Title: Sus scrofa SUMO2 (Small ubiquitin-related modifier 2)

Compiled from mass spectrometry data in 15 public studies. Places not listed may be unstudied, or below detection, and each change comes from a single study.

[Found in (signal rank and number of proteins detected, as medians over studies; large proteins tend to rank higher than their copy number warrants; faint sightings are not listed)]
pancreas  #240 of 6000 (1 study)
WSL cells  #260 of 3300 (2 studies, 230 to 300)
heart left ventricle  #340 of 3500 (1 study)
skeletal muscle  #170 of 780 (1 study)
monocyte-derived macrophages  #80 of 170 (1 study)
longissimus dorsi muscle  #540 of 5100 (1 study)
monocyte-derived macrophages (Sus scrofa with Suid alphaherpesvirus 1)  #110 of 200 (1 study)
monocyte-derived macrophages (Sus scrofa with African swine fever virus)  #130 of 270 (1 study)
ileum  #480 of 3300 (1 study)
peripheral blood mononuclear cells  #460 of 2800 (1 study)
jejunum  #550 of 3500 (1 study)
cecum  #600 of 3500 (1 study)
left atrium  #1000 of 5200 (1 study)
distal colon  #880 of 3200 (1 study)
right atrium  #1100 of 5200 (1 study)
duodenum  #990 of 3500 (1 study)
lung  #540 of 920 (1 study)
right ventricle  #1400 of 5000 (1 study)
left ventricle  #1400 of 5000 (1 study)
IPEC-J2 cells (Sus scrofa with Salmonella enterica)  #940 of 2100 (1 study)
blood plasma  #710 of 1000 (1 study)
IPEC-J2 cells  #1000 of 2000 (1 study)
stomach pylorus  #1500 of 3000 (1 study)
caudate nucleus  #2100 of 5100 (1 study)
proximal colon  #1800 of 3500 (1 study)

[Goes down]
postnatal day 3 vs adult [liver microsomes of Göttingen minipigs]: 1.6-fold (n=4)
gestational day 108 vs adult [liver microsomes of Göttingen minipigs]: 1.5-fold (n=4)
6 months vs 0 months old, large-body Lijiang pigs [longissimus dorsi muscle of large-body Lijiang pigs]: 1.6-fold (n=3)